== OGFR – Opioid growth factor receptor, Gallus gallus ==

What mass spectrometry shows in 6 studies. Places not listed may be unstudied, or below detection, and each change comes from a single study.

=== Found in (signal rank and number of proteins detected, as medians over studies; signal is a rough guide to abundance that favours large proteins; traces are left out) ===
bursa of Fabricius (Gallus gallus with Reticuloendotheliosis virus) | rank 2400 of 5600 (1 study)
midbrain | rank 2500 of 5800 (1 study)
DT40 cells | rank 3700 of 6100 (1 study)
brain | rank 3900 of 6300 (1 study)

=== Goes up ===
day 6 vs day 1 of chondrogenic culture — chondrogenic micromass cultures from chicken embryonic limb bud chondroprogenitor cells — 1.7x (n=3)

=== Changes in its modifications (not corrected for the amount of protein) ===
S25 phosphorylation (F1NEX4): 4 h incubation at 37.8 °C vs diapause — chicken embryos (blastoderm) — 1.4x lower (n=3)
S467 phosphorylation (F1NEX4): 4 h incubation at 37.8 °C vs diapause — chicken embryos (blastoderm) — 1.6x higher (n=3)